**Zea mays A0A804PM63 (Uncharacterized protein)**

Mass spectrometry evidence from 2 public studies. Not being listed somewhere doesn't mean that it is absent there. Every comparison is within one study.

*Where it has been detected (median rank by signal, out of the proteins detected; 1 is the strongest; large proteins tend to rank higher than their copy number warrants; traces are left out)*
• root [rank 150 of 1000 (2 studies, 22 to 280)]
• leaf [rank 630 of 1400 (2 studies, 480 to 790)]

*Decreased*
• PEG osmotic stress vs control in tolerant line, in leaves of popcorn maize seedlings of the osmotic-tolerant inbred line 1824-2: 2.8x (n=3)
• PEG osmotic stress vs control in sensitive line, in leaves of popcorn maize seedlings of the osmotic-sensitive inbred line 1877-3: 2.3x (n=3)